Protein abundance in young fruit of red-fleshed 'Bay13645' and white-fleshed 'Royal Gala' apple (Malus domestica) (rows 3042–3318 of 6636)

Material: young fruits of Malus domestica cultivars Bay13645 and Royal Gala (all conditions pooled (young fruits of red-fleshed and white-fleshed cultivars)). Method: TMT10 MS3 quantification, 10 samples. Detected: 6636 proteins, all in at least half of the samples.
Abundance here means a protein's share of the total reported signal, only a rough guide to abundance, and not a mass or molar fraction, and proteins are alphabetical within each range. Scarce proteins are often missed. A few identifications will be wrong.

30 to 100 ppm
4CL4 (4-coumarate:coenzyme A ligase 4) [A0A2K9VNZ9]; AMADH2 (Aminoaldehyde dehydrogenase 2, peroxisomal) [A0A0E3T3B5]; DVH24_000759 (O-fucosyltransferase family protein) [A0A498K3K2]; DVH24_000877 (dCTP pyrophosphatase 1) [A0A498K4Q8]; DVH24_001045 (Cytochrome P450) [A0A498JZN0]; DVH24_001168 (Glutamate dehydrogenase) [A0A498K3P5]; DVH24_001533 (t-SNARE coiled-coil homology domain-containing protein) [A0A498JZG3]; DVH24_001814 (HR-like lesion-inducer) [A0A498I455]; DVH24_002649 (Large ribosomal subunit protein eL22) [A0A498K4Y5]; DVH24_002707 (DUF255 domain-containing protein) [A0A498K366]; DVH24_002835 (Ribosome-recycling factor, chloroplastic) [A0A498K612]; DVH24_002944 (MsrB domain-containing protein) [A0A498K658]; DVH24_003254 (glycerophosphodiester phosphodiesterase) [A0A498IH95]; DVH24_003298 (GrpE protein homolog) [A0A498IHZ4]; DVH24_003382 (Ubiquitin thioesterase OTU) [A0A498IL53]; DVH24_003989 (DEK-C domain-containing protein) [A0A498K7M2]; DVH24_004041 (C2 domain-containing protein) [A0A498K563]; DVH24_004588 (RNA helicase) [A0A498IET9]; DVH24_004623 (V-type proton ATPase subunit G) [A0A498ICJ5]; DVH24_005148 (Uncharacterized protein) [A0A498IGH8]; DVH24_005305 (Glycosyl hydrolase family 13 catalytic domain-containing protein) [A0A498KP98]; DVH24_005596 (Late embryogenesis abundant protein LEA-2 subgroup domain-containing protein) [A0A498IQ35].
DVH24_005673 (Ferredoxin) [A0A498IJT0]; DVH24_005685 (AB hydrolase-1 domain-containing protein) [A0A498IN91]; DVH24_006037 (Kinesin motor domain-containing protein) [A0A498INK8]; DVH24_006131 (14-3-3 domain-containing protein) [A0A498J5T4]; DVH24_006268 (Uricase) [A0A498KC62]; DVH24_006697 (60S ribosomal protein L31) [A0A498KAS8]; DVH24_007171 (Protein HGH1 homolog) [A0A498HK86]; DVH24_007256 (Pentacotripeptide-repeat region of PRORP domain-containing protein) [A0A498HGZ4]; DVH24_007277 (UDP-arabinopyranose mutase) [A0A498HLG7]; DVH24_007367 (GCF C-terminal domain-containing protein) [A0A498HLR0]; DVH24_007607 (RING-type E3 ubiquitin transferase) [A0A498HMF4]; DVH24_007643 (65-kDa microtubule-associated protein 6) [A0A498HLX5]; DVH24_007663 (Eukaryotic translation initiation factor 3 subunit I) [A0A498HLZ3]; DVH24_007710 (hydroxymethylbilane synthase) [A0A498HJF6]; DVH24_007924 (RmlD-like substrate binding domain-containing protein) [A0A498JNK1]; DVH24_008163 (Dirigent protein) [A0A498JP95]; DVH24_008555 (Nucleoside diphosphate kinase) [A0A498JLV9]; DVH24_008623 (Uncharacterized protein) [A0A498JQH8]; DVH24_008669 (Uncharacterized protein) [A0A498JJR3]; DVH24_009041 (Coatomer subunit alpha) [A0A498JNT1]; DVH24_009104 (T-complex protein 1 subunit delta) [A0A498JM25]; DVH24_009248 (3-methyl-2-oxobutanoate dehydrogenase (2-methylpropanoyl-transferring)) [A0A498IRB4].
DVH24_009627 (Uncharacterized protein) [A0A498JNV1]; DVH24_009768 (Uncharacterized protein) [A0A498KJT5]; DVH24_009964 (Peptidyl-prolyl cis-trans isomerase) [A0A498JNY8]; DVH24_010007 (Amine oxidase domain-containing protein) [A0A498JW26]; DVH24_010059 (Laccase) [A0A498JV96]; DVH24_010662 (Cytochrome P450) [A0A498JTS2]; DVH24_010678 (F-box domain-containing protein) [A0A498JWL2]; DVH24_011074 (Uncharacterized protein) [A0A498JS31]; DVH24_011205 (3-hydroxyisobutyrate dehydrogenase) [A0A498JTT3]; DVH24_011438 (SGNH hydrolase-type esterase domain-containing protein) [A0A498JYM8]; DVH24_012110 (SPX domain-containing protein) [A0A498HLS5]; DVH24_012779 (Signal peptidase complex subunit 2) [A0A498HU42]; DVH24_012781 (DOMON domain-containing protein) [A0A498HUC1]; DVH24_012950 (Cysteine proteinase) [A0A498HP87]; DVH24_013416 (CASTOR/POLLUX/SYM8 ion channel conserved domain-containing protein) [A0A498HIY6]; DVH24_013704 (pyruvate kinase) [A0A498JBM3]; DVH24_013770 (STI1 domain-containing protein) [A0A498JGM2]; DVH24_014246 (Ribosomal protein S23 mitochondrial conserved domain-containing protein) [A0A498JDT7]; DVH24_014287 (RNA helicase) [A0A498JK58]; DVH24_014924 (Transmembrane protein) [A0A498K6R0]; DVH24_015106 (Lon protease homolog, mitochondrial) [A0A498K2X1]; DVH24_015224 (Peptidase A1 domain-containing protein) [A0A498K7J6].
DVH24_016098 (Alpha-N-acetylglucosaminidase) [A0A498JL34]; DVH24_016464 (Dynamin-type G domain-containing protein) [A0A498HUI2]; DVH24_016976 (starch synthase) [A0A498IWU2]; DVH24_017074 (Glabrous enhancer-binding protein-like DBD domain-containing protein) [A0A498IXL3]; DVH24_017225 (TauD/TfdA-like domain-containing protein) [A0A498IWL8]; DVH24_017301 (DUF4005 domain-containing protein) [A0A498IS09]; DVH24_017991 (RING-type domain-containing protein) [A0A498KCQ3]; DVH24_018247 (DUF7642 domain-containing protein) [A0A498KKA7]; DVH24_018398 (Phosphoserine aminotransferase) [A0A498KG70]; DVH24_018458 (SKP1-like protein) [A0A498KGC4]; DVH24_018907 (Gelsolin-like domain-containing protein) [A0A498HNS8]; DVH24_019000 (Ketoreductase domain-containing protein) [A0A498I1I4]; DVH24_019087 (GrpE protein homolog) [A0A498HZW9]; DVH24_020059 (Uncharacterized protein) [A0A498J774]; DVH24_020396 (Nuclear nucleic acid-binding protein C1D) [A0A498JC44]; DVH24_020984 (Protein arginine N-methyltransferase) [A0A498JEY9]; DVH24_021957 (ALA-interacting subunit) [A0A498IX46]; DVH24_022013 (Ycf3-interacting protein 1, chloroplastic) [A0A498IU78]; DVH24_022182 (FAD-binding PCMH-type domain-containing protein) [A0A498IUB9]; DVH24_022199 (Obg-like ATPase 1) [A0A498IUI4]; DVH24_022336 (NAC domain-containing protein) [A0A498KR67]; DVH24_022522 (C2 domain-containing protein) [A0A498KKX8].
DVH24_022668 (Exostosin GT47 domain-containing protein) [A0A498KQ07]; DVH24_022871 (Macro domain-containing protein) [A0A498KMI9]; DVH24_023282 (Gnk2-homologous domain-containing protein) [A0A498KPQ8]; DVH24_023694 (Pentacotripeptide-repeat region of PRORP domain-containing protein) [A0A498I2M7]; DVH24_023705 (NTF2 domain-containing protein) [A0A498I7F0]; DVH24_023965 (Chlorophyll a-b binding protein, chloroplastic) [A0A498JLT8]; DVH24_024338 (peptidylprolyl isomerase) [A0A498JL96]; DVH24_024413 (Uroporphyrinogen decarboxylase) [A0A498JFW6]; DVH24_024487 (RRM domain-containing protein) [A0A498JLW5]; DVH24_027263 (Endoglucanase) [A0A498IQ69]; DVH24_028913 (inositol-1,3,4-trisphosphate 5/6-kinase) [A0A498HW12]; DVH24_029335 (SKI-interacting protein SKIP SNW domain-containing protein) [A0A498HWU2]; DVH24_029565 (Peroxiredoxin Q, chloroplastic) [A0A498HXH5]; DVH24_029782 (Aldehyde dehydrogenase) [A0A498I0V5]; DVH24_030073 (Phosphatidylinositol-specific phospholipase C X domain-containing protein) [A0A498HZD6]; DVH24_030672 (Pre-rRNA-processing protein RIX1 N-terminal domain-containing protein) [A0A498HBD7]; DVH24_030688 (Chlorophyll a-b binding protein, chloroplastic) [A0A498HFW1]; DVH24_030832 (Uncharacterized protein) [A0A498HBT5]; DVH24_030867 (NADH dehydrogenase [ubiquinone] 1 beta subcomplex subunit 8, mitochondrial) [A0A498HE32]; DVH24_031297 (RNA helicase) [A0A498HF69]; DVH24_031757 (Uncharacterized protein) [A0A498J1P5]; DVH24_032070 (UBR-type domain-containing protein) [A0A498J7D0].
DVH24_033244 (GOLD domain-containing protein) [A0A498J9H5]; DVH24_033520 (Geranylgeranyl transferase type-2 subunit alpha) [A0A498JF07]; DVH24_033877 (non-specific serine/threonine protein kinase) [A0A498KM73]; DVH24_034005 (RRM domain-containing protein) [A0A498KNN1]; DVH24_034321 (TIP41-like protein) [A0A498J1U6]; DVH24_034977 (1,4-alpha-glucan branching enzyme) [A0A498IDP8]; DVH24_035064 (Uncharacterized protein) [A0A498IK48]; DVH24_035122 (glucan endo-1,3-beta-D-glucosidase) [A0A498IJN1]; DVH24_035483 (RNA helicase) [A0A498J4L0]; DVH24_035841 (Fe2OG dioxygenase domain-containing protein) [A0A498JTC4]; DVH24_036362 (UBC core domain-containing protein) [A0A498IKN5]; DVH24_036562 (PUA domain-containing protein) [A0A498IL79]; DVH24_036569 (F-actin-capping protein subunit alpha) [A0A498IF78]; DVH24_037250 (polyribonucleotide nucleotidyltransferase) [A0A498HDD6]; DVH24_037333 (Methyltransferase) [A0A498HEX1]; DVH24_037375 (COP9 signalosome complex subunit 3) [A0A498HKB8]; DVH24_037824 (ATP synthase delta chain) [A0A498JYF9]; DVH24_037957 (Amidase domain-containing protein) [A0A498JWY4]; DVH24_038090 (peroxidase) [A0A498K8W0]; DVH24_038097 (peroxidase) [A0A498KED7]; DVH24_038203 (WEB family protein) [A0A498K6N4]; DVH24_038541 (Maternal effect embryo arrest 59) [A0A498KAA9].
DVH24_038602 (Ribulose bisphosphate carboxylase/oxygenase activase, chloroplastic) [A0A498KA39]; DVH24_038723 (Cupin type-1 domain-containing protein) [A0A498K842]; DVH24_039182 (MD-2-related lipid-recognition domain-containing protein) [A0A498KBK9]; DVH24_039265 (Haloacid dehalogenase-like hydrolase domain-containing protein At4g39970) [A0A498HVU3]; DVH24_039423 (ABC1 atypical kinase-like domain-containing protein) [A0A498I037]; DVH24_039564 (LIM zinc-binding domain-containing protein) [A0A498I929]; DVH24_039566 (Nucleobase-ascorbate transporter 6) [A0A498I687]; DVH24_040196 (Protein-S-isoprenylcysteine O-methyltransferase) [A0A498I837]; DVH24_040344 (Nudix hydrolase domain-containing protein) [A0A498IB23]; DVH24_040637 (Leucine-rich repeat-containing N-terminal plant-type domain-containing protein) [A0A498I8C8]; DVH24_041197 (Protein-serine/threonine kinase) [A0A498IA53]; DVH24_041231 (MATH domain-containing protein) [A0A498IDB5]; DVH24_042053 (formate--tetrahydrofolate ligase) [A0A498ISZ4]; FKBP16-3 (peptidylprolyl isomerase) [A0A343U705]; MAN1 (mannan endo-1,4-beta-mannosidase) [A0A498J5Y8]; Md-H1 (Histone 1) [A0A498ITG9]; rps2 (Small ribosomal subunit protein uS2c) [A0A223A9T1]; VSP (Vesicle transport V-snare protein) [H2EIH7].

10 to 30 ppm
A1XLF0 (Apple fruit acidity-related protein); DVH24_000092 (Lipoyl-binding domain-containing protein) [A0A498J3R3]; DVH24_000279 (TauD/TfdA-like domain-containing protein) [A0A498IZG9]; DVH24_001808 (t-SNARE coiled-coil homology domain-containing protein) [A0A498I4Z2]; DVH24_002453 (Uncharacterized protein) [A0A498IMI3]; DVH24_003450 (Thioredoxin domain-containing protein) [A0A498ILU8]; DVH24_003533 (UspA domain-containing protein) [A0A498ILL2]; DVH24_003838 (Mg-protoporphyrin IX chelatase) [A0A498K709]; DVH24_004029 (CNNM transmembrane domain-containing protein) [A0A498K7R1]; DVH24_004718 (Uncharacterized protein) [A0A498IF51].
DVH24_005732 (Uncharacterized protein) [A0A498IJY2]; DVH24_005758 (Arogenate dehydratase) [A0A498IN00]; DVH24_005941 (FAS1 domain-containing protein) [A0A498IJF1]; DVH24_006077 (ACT domain-containing protein ACR) [A0A498J081]; DVH24_006316 (Fe2OG dioxygenase domain-containing protein) [A0A498KR39]; DVH24_006745 (Clp R domain-containing protein) [A0A498KD67]; DVH24_007241 (Alpha-1,4 glucan phosphorylase) [A0A498HKF1]; DVH24_007333 (TLC domain-containing protein) [A0A498HL07]; DVH24_007676 (Uncharacterized protein) [A0A498HI68]; DVH24_007752 (Pyruvate kinase) [A0A498JQT3].
DVH24_008988 (Peptidase S49 domain-containing protein) [A0A498JRL3]; DVH24_009087 (Dipeptide epimerase) [A0A498JRS6]; DVH24_009210 (dolichyl-diphosphooligosaccharide--protein glycotransferase) [A0A498JNU2]; DVH24_009367 (RNA helicase) [A0A498IQE3]; DVH24_009890 (Methyltransferase type 11 domain-containing protein) [A0A498JQZ4]; DVH24_010439 (Enoyl reductase (ER) domain-containing protein) [A0A498JWG4]; DVH24_010925 (Inosine-5-monophosphate dehydrogenase) [A0A498JT41]; DVH24_011137 (non-specific serine/threonine protein kinase) [A0A498JZA7]; DVH24_011151 (Beta-amyrin 28-oxidase-like) [A0A498JUT2]; DVH24_011175 (CRAL-TRIO domain-containing protein) [A0A498JTQ4].
DVH24_011190 (Berberine/berberine-like domain-containing protein) [A0A498JUL0]; DVH24_012057 (Homeobox protein knotted-1-like 3) [A0A498HU08]; DVH24_012666 (RING-type E3 ubiquitin transferase) [A0A498HSM6]; DVH24_013075 (EIPR1-like beta-propeller domain-containing protein) [A0A498HW51]; DVH24_013607 (ABC transporter domain-containing protein) [A0A498JHY7]; DVH24_013635 (Nuclear pore complex protein NUP1) [A0A498JB74]; DVH24_013925 (Small ribosomal subunit protein uS19m) [A0A498JC18]; DVH24_013983 (Leucine carboxyl methyltransferase 1 homolog) [A0A498JF18]; DVH24_013994 (Hyaluronan/mRNA-binding protein domain-containing protein) [A0A498JCF1]; DVH24_014023 (CCR4-Not complex component Not1 C-terminal domain-containing protein) [A0A498JF64].
DVH24_014240 (Uncharacterized protein) [A0A498JI47]; DVH24_014292 (Phosphomannomutase) [A0A498JF25]; DVH24_014467 (Isochorismatase-like domain-containing protein) [A0A498KL44]; DVH24_014674 (Mesoderm development candidate 2) [A0A498KK53]; DVH24_014991 (GOLD domain-containing protein) [A0A498K8D2]; DVH24_015284 (Nop domain-containing protein) [A0A498K7Q4]; DVH24_015287 (Serine aminopeptidase S33 domain-containing protein) [A0A498K3I3]; DVH24_015399 (Cell division cycle 5-like protein) [A0A498K1K6]; DVH24_015928 (Uncharacterized protein) [A0A498JKK0]; DVH24_015984 (Intron-binding protein aquarius) [A0A498JGI0].
DVH24_016141 (Cellulose synthase) [A0A498JJE6]; DVH24_016164 (RRM domain-containing protein) [A0A498JH15]; DVH24_017085 (NAD(P)H dehydrogenase (quinone)) [A0A498IW71]; DVH24_017220 (DNA-directed RNA polymerase subunit beta) [A0A498IVF2]; DVH24_017415 (mRNA cap-binding protein) [A0A498IXD9]; DVH24_017636 (Calcineurin-like phosphoesterase domain-containing protein) [A0A498KGR6]; DVH24_018132 (Serine aminopeptidase S33 domain-containing protein) [A0A498KCM5]; DVH24_018569 (non-specific serine/threonine protein kinase) [A0A498HLP6]; DVH24_019319 (FAS1 domain-containing protein) [A0A498I4P2]; DVH24_019553 (DNA helicase) [A0A498I3M2].
DVH24_019703 (RNA polymerase subunit H/Rpb5 C-terminal domain-containing protein) [A0A498I412]; DVH24_019855 (Cytochrome P450) [A0A498I4U9]; DVH24_020583 (Calcium-transporting ATPase) [A0A498J7X2]; DVH24_020861 (CRC domain-containing protein) [A0A498J832]; DVH24_021082 (Uncharacterized protein) [A0A498J8E7]; DVH24_021822 (Photosystem II 10 kDa polypeptide, chloroplastic) [A0A498ITG2]; DVH24_022297 (Importin N-terminal domain-containing protein) [A0A498KT40]; DVH24_022420 (Peptidase S9 prolyl oligopeptidase catalytic domain-containing protein) [A0A498KLC9]; DVH24_022438 (protein-serine/threonine phosphatase) [A0A498KPD0]; DVH24_022950 (SGNH hydrolase-type esterase domain-containing protein) [A0A498KMS1].
DVH24_023499 (Aldose 1-epimerase) [A0A498I566]; DVH24_024176 (SEC7 domain-containing protein) [A0A498JLK5]; DVH24_024389 (PX domain-containing protein) [A0A498JIC7]; DVH24_024435 (tRNA-binding domain-containing protein) [A0A498JN50]; DVH24_024944 (Importin N-terminal domain-containing protein) [A0A498JI74]; DVH24_025016 (SAM domain-containing protein) [A0A498JP14]; DVH24_025201 (40S ribosomal protein S27) [A0A498HLV3]; DVH24_025385 (Peptidyl-prolyl cis-trans isomerase) [A0A498HNL4]; DVH24_025613 (Dienelactone hydrolase domain-containing protein) [A0A498HQA9]; DVH24_026163 (RRM domain-containing protein) [A0A498KHW4].
DVH24_028052 (Cation-transporting P-type ATPase C-terminal domain-containing protein) [A0A498HEM5]; DVH24_028198 (t-SNARE coiled-coil homology domain-containing protein) [A0A498HFZ4]; DVH24_028920 (ABC transporter domain-containing protein) [A0A498HU02]; DVH24_028932 (Mitochondrial proton/calcium exchanger protein) [A0A498HYF8]; DVH24_029182 (ethanolamine kinase) [A0A498HZ79]; DVH24_029391 (Cell wall hydroxyproline-rich glycoprotein) [A0A498HV71]; DVH24_029584 (glucan endo-1,3-beta-D-glucosidase) [A0A498I166]; DVH24_030913 (fructokinase) [A0A498HCU6]; DVH24_031157 (Shikimate O-hydroxycinnamoyltransferase) [A0A498HEU3]; DVH24_031248 (Formamidopyrimidine-DNA glycosylase catalytic domain-containing protein) [A0A498HHE8].
DVH24_031432 (PdxS/SNZ N-terminal domain-containing protein) [A0A498HDG8]; DVH24_032449 (non-specific serine/threonine protein kinase) [A0A498J898]; DVH24_033223 (Cupin type-1 domain-containing protein) [A0A498JC09]; DVH24_033425 (Ubiquitin-fold modifier-conjugating enzyme 1) [A0A498J9S1]; DVH24_033707 (alanine transaminase) [A0A498HMJ1]; DVH24_034362 (ATP-dependent Clp protease proteolytic subunit) [A0A498J0I7]; DVH24_035171 (26S proteasome non-ATPase regulatory subunit 2 homolog) [A0A498J6V9]; DVH24_035314 (10 kDa chaperonin) [A0A498J4Z2]; DVH24_035574 (ABC1 atypical kinase-like domain-containing protein) [A0A498J5N7]; DVH24_035752 (Methyltransferase) [A0A498JTD9].
DVH24_035758 (Myb-like domain-containing protein) [A0A498JNG8]; DVH24_035873 (Alpha/beta hydrolase fold-3 domain-containing protein) [A0A498JPY7]; DVH24_036398 (Late embryogenesis abundant protein LEA-2 subgroup domain-containing protein) [A0A498IJ13]; DVH24_036668 (glucan endo-1,3-beta-D-glucosidase) [A0A498IJR3]; DVH24_037331 (Uncharacterized protein) [A0A498HJI6]; DVH24_037811 (Uncharacterized protein) [A0A498K3A6]; DVH24_037997 (Lysine--tRNA ligase) [A0A498KE31]; DVH24_038034 (DUF538 domain-containing protein) [A0A498K6D1]; DVH24_038425 (Ubiquitin-like domain-containing protein) [A0A498K9G4]; DVH24_038608 (PUM-HD domain-containing protein) [A0A498KD93].
DVH24_039762 (Uncharacterized protein) [A0A498I8E2]; DVH24_040178 (Armadillo-like repeats domain-containing protein) [A0A498IBS9]; DVH24_040544 (CYTH domain-containing protein) [A0A498IBL2]; DVH24_040851 (Carbonic anhydrase) [A0A498ICB0]; DVH24_040957 (Membrane insertase YidC/Oxa/ALB C-terminal domain-containing protein) [A0A498I9H2]; DVH24_041110 (Coiled-coil domain-containing protein SCD2) [A0A498IFE9]; DVH24_041201 (Protein kinase domain-containing protein) [A0A498ID85]; DVH24_041248 (NFACT RNA-binding domain-containing protein) [A0A498IEZ3]; DVH24_041494 (Dienelactone hydrolase domain-containing protein) [A0A498IEF9]; DVH24_041574 (VOC domain-containing protein) [A0A498IEQ7].
DVH24_041599 (anthranilate synthase) [A0A498ITS0]; DVH24_041799 (DNA 3-5 helicase) [A0A498IUE6]; DVH24_042495 (CRAL-TRIO domain-containing protein) [A0A498JH33]; DVH24_042589 (RRM domain-containing protein) [A0A498JD94]; rpl16 (50S ribosomal protein L16, chloroplastic) [A0A7U3HYV1]; SSK1 (SKP1-like protein) [S0BEC9]; TCP1 (TCP domain class transcription factor) [D9ZJC5].